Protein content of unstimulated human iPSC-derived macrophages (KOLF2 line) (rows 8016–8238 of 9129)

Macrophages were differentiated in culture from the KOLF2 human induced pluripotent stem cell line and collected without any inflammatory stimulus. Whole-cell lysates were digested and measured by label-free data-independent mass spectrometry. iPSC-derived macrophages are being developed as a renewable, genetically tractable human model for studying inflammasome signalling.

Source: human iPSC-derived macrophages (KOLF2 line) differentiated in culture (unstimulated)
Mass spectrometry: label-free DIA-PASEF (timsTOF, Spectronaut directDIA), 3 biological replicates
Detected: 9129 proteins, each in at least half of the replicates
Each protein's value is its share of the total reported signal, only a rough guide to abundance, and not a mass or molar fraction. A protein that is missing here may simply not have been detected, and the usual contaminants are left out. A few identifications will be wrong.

SLC35A1 – CMP-sialic acid transporter | 3.7 ppm
ARMCX2 – Armadillo repeat-containing X-linked protein 2 | 3.7 ppm
SULF1 – Extracellular sulfatase Sulf-1 | 3.7 ppm
TTF1 – Transcription termination factor 1 | 3.7 ppm
FAM118A – Protein FAM118A | 3.7 ppm
SLC7A11 – Cystine/glutamate transporter | 3.7 ppm
TFDP3 – Transcription factor Dp family member 3 | 3.7 ppm
KAT14 – Cysteine-rich protein 2-binding protein | 3.7 ppm
KLHL12 – Kelch-like protein 12 | 3.7 ppm
CTNND2 – Catenin delta-2 | 3.7 ppm
CFAP410 – Cilia- and flagella-associated protein 410 | 3.7 ppm
TNRC6A – Trinucleotide repeat-containing gene 6A protein | 3.7 ppm
MIGA1 – Mitoguardin 1 | 3.7 ppm
CD300E – CMRF35-like molecule 2 | 3.7 ppm
EVI5L – EVI5-like protein | 3.7 ppm
TMCO4 – Transmembrane and coiled-coil domain-containing protein 4 | 3.7 ppm
MAOB – Amine oxidase [flavin-containing] B | 3.7 ppm
MEX3D – RNA-binding protein MEX3D | 3.7 ppm
NDC80 – Kinetochore protein NDC80 homolog | 3.7 ppm
CD226 – CD226 antigen | 3.7 ppm
CDH4 – Cadherin-4 | 3.7 ppm
PAAT – ATPase PAAT | 3.7 ppm
GLDN – Gliomedin | 3.7 ppm
CYP4F3 – Cytochrome P450 4F3 | 3.7 ppm
TBC1D8B – TBC1 domain family member 8B | 3.7 ppm
FANCM – Fanconi anemia group M protein | 3.6 ppm
KIF20A – Kinesin-like protein KIF20A | 3.6 ppm
FILIP1L – Filamin A-interacting protein 1-like | 3.6 ppm
DHDDS – Dehydrodolichyl diphosphate synthase complex subunit DHDDS | 3.6 ppm
MSL2 – E3 ubiquitin-protein ligase MSL2 | 3.6 ppm
NOVA2 – RNA-binding protein Nova-2 | 3.6 ppm
ZBTB21 – Zinc finger and BTB domain-containing protein 21 | 3.6 ppm
SFMBT1 – Scm-like with four MBT domains protein 1 | 3.6 ppm
TBRG1 – Transforming growth factor beta regulator 1 | 3.6 ppm
RIOK2 – Serine/threonine-protein kinase RIO2 | 3.6 ppm
CCPG1 – Cell cycle progression protein 1 | 3.6 ppm
RNF135 – E3 ubiquitin-protein ligase RNF135 | 3.6 ppm
WASL – Actin nucleation-promoting factor WASL | 3.6 ppm
NGRN – Neugrin | 3.6 ppm
EDEM1 – ER degradation-enhancing alpha-mannosidase-like protein 1 | 3.6 ppm
CEP78 – Centrosomal protein of 78 kDa | 3.6 ppm
USP38 – Ubiquitin carboxyl-terminal hydrolase 38 | 3.6 ppm
CORO2A – Coronin-2A | 3.6 ppm
AMDHD1 – Probable imidazolonepropionase | 3.6 ppm
SAC3D1 – SAC3 domain-containing protein 1 | 3.6 ppm
SIX5 – Homeobox protein SIX5 | 3.6 ppm
ZFP36L2 – mRNA decay activator protein ZFP36L2 | 3.6 ppm
WHAMM – WASP homolog-associated protein with actin, membranes and microtubules | 3.6 ppm
OARD1 – ADP-ribose glycohydrolase OARD1 | 3.6 ppm
LRP8 – Low-density lipoprotein receptor-related protein 8 | 3.6 ppm
FIGNL1 – Fidgetin-like protein 1 | 3.6 ppm
INHBA – Inhibin beta A chain | 3.6 ppm
BPTF – Nucleosome-remodeling factor subunit BPTF | 3.6 ppm
UBTFL6 – Putative upstream-binding factor 1-like protein 6 | 3.6 ppm
WWP2 – NEDD4-like E3 ubiquitin-protein ligase WWP2 | 3.6 ppm
NEK3 – Serine/threonine-protein kinase Nek3 | 3.6 ppm
CDIN1 – CDAN1-interacting nuclease 1 | 3.6 ppm
XYLT1 – Xylosyltransferase 1 | 3.6 ppm
AGMAT – Guanidino acid hydrolase, mitochondrial | 3.6 ppm
B4GALT3 – Beta-1,4-galactosyltransferase 3 | 3.6 ppm
PRMT9 – Protein arginine N-methyltransferase 9 | 3.6 ppm
GAS2L1 – GAS2-like protein 1 | 3.6 ppm
CAVIN3 – Caveolae-associated protein 3 | 3.6 ppm
TMEM237 – Transmembrane protein 237 | 3.6 ppm
EPHX2 – Bifunctional epoxide hydrolase 2 | 3.6 ppm
CENPO – Centromere protein O | 3.6 ppm
IGSF21 – Immunoglobulin superfamily member 21 | 3.5 ppm
PPIP5K1 – Inositol hexakisphosphate and diphosphoinositol-pentakisphosphate kinase 1 | 3.5 ppm
CASTOR2 – Cytosolic arginine sensor for mTORC1 subunit 2 | 3.5 ppm
RINL – Ras and Rab interactor-like protein | 3.5 ppm
CHFR – E3 ubiquitin-protein ligase CHFR | 3.5 ppm
ARG2 – Arginase-2, mitochondrial | 3.5 ppm
RPAIN – RPA-interacting protein | 3.5 ppm
MBNL3 – Muscleblind-like protein 3 | 3.5 ppm
TSPAN6 – Tetraspanin-6 | 3.5 ppm
AMD1 – S-adenosylmethionine decarboxylase proenzyme | 3.5 ppm
TEAD1 – Transcriptional enhancer factor TEF-1 | 3.5 ppm
XPR1 – Solute carrier family 53 member 1 | 3.5 ppm
CCDC149 – Coiled-coil domain-containing protein 149 | 3.5 ppm
LAMB3 – Laminin subunit beta-3 | 3.5 ppm
ERCC5 – DNA excision repair protein ERCC-5 | 3.5 ppm
KANSL1 – KAT8 regulatory NSL complex subunit 1 | 3.5 ppm
IGFBP3 – Insulin-like growth factor-binding protein 3 | 3.5 ppm
EAF1 – ELL-associated factor 1 | 3.5 ppm
TREM1 – Triggering receptor expressed on myeloid cells 1 | 3.5 ppm
ZBTB7B – Zinc finger and BTB domain-containing protein 7B | 3.5 ppm
TOP3A – DNA topoisomerase 3-alpha | 3.5 ppm
SH3BP4 – SH3 domain-binding protein 4 | 3.5 ppm
SNX10 – Sorting nexin-10 | 3.5 ppm
HOMEZ – Homeobox and leucine zipper protein Homez | 3.5 ppm
AURKA – Aurora kinase A | 3.5 ppm
GCFC2 – Intron Large complex component GCFC2 | 3.5 ppm
C6orf47 – Uncharacterized protein C6orf47 | 3.5 ppm
ZCCHC9 – Zinc finger CCHC domain-containing protein 9 | 3.5 ppm
CYP2U1 – Cytochrome P450 2U1 | 3.5 ppm
CACNA1D – Voltage-dependent L-type calcium channel subunit alpha-1D | 3.5 ppm
ST3GAL2 – CMP-N-acetylneuraminate-beta-galactosamide-alpha-2,3-sialyltransferase 2 | 3.5 ppm
CFLAR – CASP8 and FADD-like apoptosis regulator | 3.5 ppm
N4BP2 – NEDD4-binding protein 2 | 3.5 ppm
PEX5 – Peroxisomal targeting signal 1 receptor | 3.4 ppm
SNX7 – Sorting nexin-7 | 3.4 ppm
MAP4K3 – Mitogen-activated protein kinase kinase kinase kinase 3 | 3.4 ppm
ORAI3 – Protein orai-3 | 3.4 ppm
MIIP – Migration and invasion-inhibitory protein | 3.4 ppm
GRPEL2 – GrpE protein homolog 2, mitochondrial | 3.4 ppm
HIVEP1 – Zinc finger protein 40 | 3.4 ppm
CEP63 – Centrosomal protein of 63 kDa | 3.4 ppm
SNTA1 – Alpha-1-syntrophin | 3.4 ppm
PDSS1 – All trans-polyprenyl-diphosphate synthase PDSS1 | 3.4 ppm
TSPAN33 – Tetraspanin-33 | 3.4 ppm
ACVR1B – Activin receptor type-1B | 3.4 ppm
LAD1 – Ladinin-1 | 3.4 ppm
RIN1 – Ras and Rab interactor 1 | 3.4 ppm
NDE1 – Nuclear distribution protein nudE homolog 1 | 3.4 ppm
PNMA8B – Paraneoplastic antigen-like protein 8B | 3.4 ppm
TIFAB – TRAF-interacting protein with FHA domain-containing protein B | 3.4 ppm
SAP30L – Histone deacetylase complex subunit SAP30L | 3.4 ppm
TCAF2 – TRPM8 channel-associated factor 2 | 3.4 ppm
ZNF316 – Zinc finger protein 316 | 3.4 ppm
PEX2 – Peroxisome biogenesis factor 2 | 3.4 ppm
TNFRSF12A – Tumor necrosis factor receptor superfamily member 12A | 3.4 ppm
EDRF1 – Erythroid differentiation-related factor 1 | 3.4 ppm
KANK1 – KN motif and ankyrin repeat domain-containing protein 1 | 3.4 ppm
TESK2 – Dual specificity testis-specific protein kinase 2 | 3.4 ppm
NFKBIZ – NF-kappa-B inhibitor zeta | 3.4 ppm
RSAD1 – Radical S-adenosyl methionine domain-containing protein 1, mitochondrial | 3.4 ppm
RRN3 – RNA polymerase I-specific transcription initiation factor RRN3 | 3.4 ppm
USP1 – Ubiquitin carboxyl-terminal hydrolase 1 | 3.4 ppm
RASA4B – Ras GTPase-activating protein 4B | 3.4 ppm
GPR180 – Integral membrane protein GPR180 | 3.4 ppm
APBB1 – Amyloid beta precursor protein binding family B member 1 | 3.3 ppm
RAD1 – Cell cycle checkpoint protein RAD1 | 3.3 ppm
BRPF1 – Peregrin | 3.3 ppm
STARD10 – START domain-containing protein 10 | 3.3 ppm
BMP1 – Bone morphogenetic protein 1 | 3.3 ppm
CPEB4 – Cytoplasmic polyadenylation element-binding protein 4 | 3.3 ppm
RTKN – Rhotekin | 3.3 ppm
CREBBP – CREB-binding protein | 3.3 ppm
FAR2 – Fatty acyl-CoA reductase 2 | 3.3 ppm
MAP3K5 – Mitogen-activated protein kinase kinase kinase 5 | 3.3 ppm
ICAM2 – Intercellular adhesion molecule 2 | 3.3 ppm
AFAP1L1 – Actin filament-associated protein 1-like 1 | 3.3 ppm
R3HDM1 – R3H domain-containing protein 1 | 3.3 ppm
TMEM181 – Transmembrane protein 181 | 3.3 ppm
MID1IP1 – Mid1-interacting protein 1 | 3.3 ppm
RXYLT1 – Ribitol-5-phosphate xylosyltransferase 1 | 3.3 ppm
ERICH1 – Glutamate-rich protein 1 | 3.3 ppm
CENPK – Centromere protein K | 3.3 ppm
CDH6 – Cadherin-6 | 3.3 ppm
C5orf24 – UPF0461 protein C5orf24 | 3.3 ppm
FOXO4 – Forkhead box protein O4 | 3.3 ppm
PKNOX1 – Homeobox protein PKNOX1 | 3.3 ppm
RAB33A – Ras-related protein Rab-33A | 3.3 ppm
FBXO44 – F-box only protein 44 | 3.3 ppm
PTPN13 – Tyrosine-protein phosphatase non-receptor type 13 | 3.3 ppm
NSD2 – Histone-lysine N-methyltransferase NSD2 | 3.3 ppm
USP12 – Ubiquitin carboxyl-terminal hydrolase 12 | 3.2 ppm
SBNO2 – Protein strawberry notch homolog 2 | 3.2 ppm
CCDC102A – Coiled-coil domain-containing protein 102A | 3.2 ppm
ABTB1 – Ankyrin repeat and BTB/POZ domain-containing protein 1 | 3.2 ppm
PIGA – Phosphatidylinositol N-acetylglucosaminyltransferase subunit A | 3.2 ppm
GIPC3 – PDZ domain-containing protein GIPC3 | 3.2 ppm
SVIL – Supervillin | 3.2 ppm
ATRIP – ATR-interacting protein | 3.2 ppm
NSMCE2 – E3 SUMO-protein ligase NSE2 | 3.2 ppm
PCGF2 – Polycomb group RING finger protein 2 | 3.2 ppm
NDN – Necdin | 3.2 ppm
MCPH1 – Microcephalin | 3.2 ppm
GRK5 – G protein-coupled receptor kinase 5 | 3.2 ppm
KCNJ2 – Inward rectifier potassium channel 2 | 3.2 ppm
KCTD19 – BTB/POZ domain-containing protein KCTD19 | 3.2 ppm
NBR1 – Next to BRCA1 gene 1 protein | 3.2 ppm
SPOP – Speckle-type POZ protein | 3.2 ppm
PTGIS – Prostacyclin synthase | 3.2 ppm
RNF34 – E3 ubiquitin-protein ligase RNF34 | 3.2 ppm
OFD1 – Centriole and centriolar satellite protein OFD1 | 3.2 ppm
PCGF6 – Polycomb group RING finger protein 6 | 3.2 ppm
MSL3 – MSL complex subunit 3 | 3.2 ppm
COL16A1 – Collagen alpha-1(XVI) chain | 3.2 ppm
MXRA5 – Matrix-remodeling-associated protein 5 | 3.2 ppm
SESN2 – Sestrin-2 | 3.2 ppm
HAPLN1 – Hyaluronan and proteoglycan link protein 1 | 3.2 ppm
TNRC6C – Trinucleotide repeat-containing gene 6C protein | 3.2 ppm
MYEF2 – Myelin expression factor 2 | 3.2 ppm
ACCS – 1-aminocyclopropane-1-carboxylate synthase-like protein 1 | 3.2 ppm
CCDC82 – Coiled-coil domain-containing protein 82 | 3.2 ppm
TTC28 – Tetratricopeptide repeat protein 28 | 3.2 ppm
ATXN7 – Ataxin-7 | 3.2 ppm
C1R – Complement C1r subcomponent | 3.2 ppm
VAMP4 – Vesicle-associated membrane protein 4 | 3.2 ppm
DCUN1D5 – DCN1-like protein 5 | 3.2 ppm
MTFR1 – Mitochondrial fission regulator 1 | 3.1 ppm
ZNF407 – Zinc finger protein 407 | 3.1 ppm
KMT5C – Histone-lysine N-methyltransferase KMT5C | 3.1 ppm
ZNF592 – Zinc finger protein 592 | 3.1 ppm
CTU1 – Cytoplasmic tRNA 2-thiolation protein 1 | 3.1 ppm
ANO8 – Anoctamin-8 | 3.1 ppm
SLC7A6 – Y+L amino acid transporter 2 | 3.1 ppm
BCL2L11 – Bcl-2-like protein 11 | 3.1 ppm
EED – Polycomb protein EED | 3.1 ppm
HELB – DNA helicase B | 3.1 ppm
PTAR1 – Protein prenyltransferase alpha subunit repeat-containing protein 1 | 3.1 ppm
PPP1R37 – Protein phosphatase 1 regulatory subunit 37 | 3.1 ppm
PRMT6 – Protein arginine N-methyltransferase 6 | 3.1 ppm
MCOLN2 – Mucolipin-2 | 3.1 ppm
CPS1 – Carbamoyl-phosphate synthase [ammonia], mitochondrial | 3.1 ppm
DYNC2H1 – Cytoplasmic dynein 2 heavy chain 1 | 3.1 ppm
HERC3 – Probable E3 ubiquitin-protein ligase HERC3 | 3.1 ppm
MATN2 – Matrilin-2 | 3.1 ppm
CEP104 – Centrosomal protein of 104 kDa | 3.1 ppm
ZCCHC4 – rRNA N(6)-adenosine-methyltransferase ZCCHC4 | 3.1 ppm
SMOX – Spermine oxidase | 3.1 ppm
ZMIZ2 – Zinc finger MIZ domain-containing protein 2 | 3.1 ppm
CCL4/CCL4L1 – C-C motif chemokine 4 | 3.1 ppm
TBC1D12 – TBC1 domain family member 12 | 3.1 ppm
BLZF1 – Golgin-45 | 3.1 ppm
TNFSF13B – Tumor necrosis factor ligand superfamily member 13B | 3.1 ppm
DLG4 – Disks large homolog 4 | 3.1 ppm
KIAA0513 – Uncharacterized protein KIAA0513 | 3.1 ppm
PODXL – Podocalyxin | 3.1 ppm
NSD3 – Histone-lysine N-methyltransferase NSD3 | 3.1 ppm
SUSD1 – Sushi domain-containing protein 1 | 3.1 ppm
DNAJC14 – DnaJ homolog subfamily C member 14 | 3.1 ppm